**ybaL – Putative cation/proton antiporter YbaL, Escherichia coli**

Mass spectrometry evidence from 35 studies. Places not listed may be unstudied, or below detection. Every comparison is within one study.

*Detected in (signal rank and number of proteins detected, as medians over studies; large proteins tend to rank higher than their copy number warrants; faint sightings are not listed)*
  cultured cells (Escherichia coli with Piromyces finnis) [#920 of 1600 (1 study)]
  cultured cells [#1200 of 2100 (29 studies, middle half 1000 to 1300)]
  cultured cells (Escherichia coli with Escherichia phage hildybeyeler) [#1600 of 2400 (1 study)]
  cultured cells (Escherichia coli with Escherichia virus T7) [#1700 of 2700 (1 study)]

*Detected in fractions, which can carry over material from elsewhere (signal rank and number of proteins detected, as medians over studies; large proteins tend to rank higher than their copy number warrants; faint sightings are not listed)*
  cultured cells, membrane vesicles, gradient fraction 4 [#220 of 2000 (1 study)]
  cultured cells, membrane vesicles, gradient fraction 5 [#250 of 2000 (1 study)]
  cultured cells, membrane vesicles, gradient fraction 3 [#240 of 1600 (1 study)]
  cultured cells, Tris/Triton X-100-soluble fraction [#180 of 820 (1 study)]
  cultured cells, membrane vesicles, gradient fraction 6 [#350 of 2000 (1 study)]
  cultured cells, membranes [#370 of 1600 (2 studies, 320 to 410)]
  cultured cells, protein aggregates [#460 of 2400 (1 study)]
  cultured cells, membrane vesicles, gradient fraction 7 [#490 of 2000 (1 study)]
  cultured cells, membrane vesicles, gradient fraction 11 [#520 of 1900 (1 study)]

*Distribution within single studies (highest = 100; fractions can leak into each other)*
  fractions of cultured cells: membrane vesicles, gradient fraction 4 100, membrane vesicles, gradient fraction 5 83, membrane vesicles, gradient fraction 3 83, membrane vesicles, gradient fraction 6 57, down to membrane vesicles 26
  fractions of cultured cells: Tris/Triton X-100-soluble fraction 100, Tris/SDS-soluble fraction 18

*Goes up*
  miaA deletion vs wild type [extraintestinal pathogenic Escherichia coli strain UTI89 grown in LB to mid-log phase]: 2x (n=3)
  nitroxoline-resistant mutant M7 vs wild type [Escherichia coli ATCC 25922 grown to early stationary phase in Mueller-Hinton broth]: 3.5x (n=4)
  nitroxoline-resistant mutant M10 vs wild type [Escherichia coli ATCC 25922 grown to early stationary phase in Mueller-Hinton broth]: 2.4x (n=4)
  lon E240K suppressor vs rnpA49 parent, both at 30 C [Escherichia coli K-12 MG1655 cultures]: 1.4x (n=2)
  lon E240K suppressor vs rnpA49 parent, both at 40 C [Escherichia coli K-12 MG1655 cultures]: 1.4x (n=2)
  evolved K4Me2 vs K4e parental strain, during mevalonate production [engineered formatotrophic Escherichia coli K4 strains carrying the mevalonate pathway plasmid]: 3.4x (n=4)

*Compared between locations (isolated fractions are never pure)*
  Tris/Triton X-100-soluble fraction vs Tris-soluble fraction [Escherichia coli K-12 MG1655 cells grown in LB to early stationary phase]: quantified only in Triton-soluble (n=3)